## GET3 (Guided entry of tail-anchored proteins factor 3, ATPase), Sus scrofa [A0A287AIE6]

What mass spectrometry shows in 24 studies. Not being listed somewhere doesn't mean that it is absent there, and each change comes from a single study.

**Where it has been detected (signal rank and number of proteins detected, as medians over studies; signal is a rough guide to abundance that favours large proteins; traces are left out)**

• breast  no. 140 of 2200 (1 study)
• pancreas  no. 740 of 6000 (1 study)
• skeletal muscle  no. 540 of 3000 (1 study)
• heart  no. 520 of 2400 (1 study)
• cerebral cortex  no. 830 of 4600 (1 study)
• kidney  no. 730 of 3300 (1 study)
• caudate nucleus  no. 950 of 5100 (1 study)
• IPEC-J2 cells  no. 630 of 2000 (1 study)
• lung  no. 740 of 2800 (2 studies, 400 to 1100)
• heart  no. 600 of 1400 (1 study)
• heart left ventricle  no. 820 of 2400 (2 studies, 810 to 830)
• vocal fold  no. 680 of 1600 (1 study)
• lung  no. 1100 of 4200 (2 studies, 830 to 1400)
• endometrium  no. 1200 of 5100 (1 study)
• liver  no. 1100 of 3700 (2 studies, 1000 to 1200)
• fermented sausage (Sus scrofa with Lactococcus lactis)  no. 790 of 1900 (1 study)
• longissimus dorsi muscle  no. 1300 of 5100 (1 study)
• small intestine submucosa  no. 700 of 1300 (1 study)
• granulosa cells  no. 1200 of 3100 (1 study)
• anterior pituitary cells  no. 1800 of 6400 (1 study)
• IPEC-J2 cells (Sus scrofa with Salmonella enterica)  no. 1000 of 2100 (1 study)
• lung lower lobe  no. 1500 of 3200 (1 study)
• lung upper lobe  no. 1400 of 2900 (1 study)
• airway leukocytes  no. 1600 of 2400 (1 study)

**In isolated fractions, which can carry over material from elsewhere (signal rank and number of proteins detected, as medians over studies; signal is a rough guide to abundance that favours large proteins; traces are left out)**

• kidney, cytosol  no. 450 of 1600 (1 study)

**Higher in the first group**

• 6 months vs 0 months old, large-body Lijiang pigs — longissimus dorsi muscle of large-body Lijiang pigs — 2.1x (n=3)
• 6 months vs 0 months old, small-body Lijiang pigs — longissimus dorsi muscle of small-body Lijiang pigs — 1.9x (n=3)